## Fatty acid-binding protein 9 (Fabp9) in Rattus norvegicus [P55054]

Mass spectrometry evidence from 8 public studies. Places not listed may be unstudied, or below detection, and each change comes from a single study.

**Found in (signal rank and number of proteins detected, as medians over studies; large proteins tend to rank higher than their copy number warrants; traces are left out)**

* spermatids: no. 9 of 4200 (1 study)
* testis: no. 12 of 3000 (4 studies, 8 to 40)
* spermatocytes: no. 23 of 4300 (1 study)
* Sertoli cells: no. 260 of 4400 (1 study)
* skin: no. 410 of 780 (1 study)

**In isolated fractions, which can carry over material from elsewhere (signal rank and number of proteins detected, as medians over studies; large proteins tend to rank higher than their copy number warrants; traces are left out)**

* spermatids, manchette: no. 41 of 1700 (1 study)
* urine, extracellular vesicles: no. 60 of 410 (1 study)

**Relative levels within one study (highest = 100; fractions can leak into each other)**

* testis 100, spleen 1, skeletal muscle 1, heart 1
* testis 100